## Protein changes after 72 h of FGF1 in FGFR2-knockout human T47D breast cancer cells

T47D breast cancer cells lacking FGFR2 were treated with FGF1 for 72 hours or left untreated, and whole-cell proteins were measured by label-free mass spectrometry. FGF1 is a broad ligand that can activate all four FGF receptors, so it can still signal without FGFR2.

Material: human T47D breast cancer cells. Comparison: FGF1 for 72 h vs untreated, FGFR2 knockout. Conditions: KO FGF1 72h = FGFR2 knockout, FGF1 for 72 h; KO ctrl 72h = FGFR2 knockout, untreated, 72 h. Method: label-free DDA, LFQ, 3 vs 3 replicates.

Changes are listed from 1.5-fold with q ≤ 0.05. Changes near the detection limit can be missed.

Of 2158 proteins tested, 2 were higher and 4 lower in “KO FGF1 72h” than in “KO ctrl 72h”.

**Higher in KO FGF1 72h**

| symbol | fold | same direction in |
| --- | --- | --- |
| AZGP1 | 2.3x | 3/3 |
| GALNT7 | 1.8x | 3/3 |

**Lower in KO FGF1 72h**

| symbol | fold | same direction in |
| --- | --- | --- |
| TFRC | 1.6x | 3/3 |
| PDCD4 | 1.6x | 3/3 |
| PTPRF | 1.6x | 3/3 |
| PGR | 1.5x | 3/3 |

The progesterone receptor, a classic estrogen-driven gene in these hormone-receptor-positive cells, is lower after FGF1, as are the transferrin receptor and the translation inhibitor PDCD4. Zinc-alpha-2-glycoprotein rises.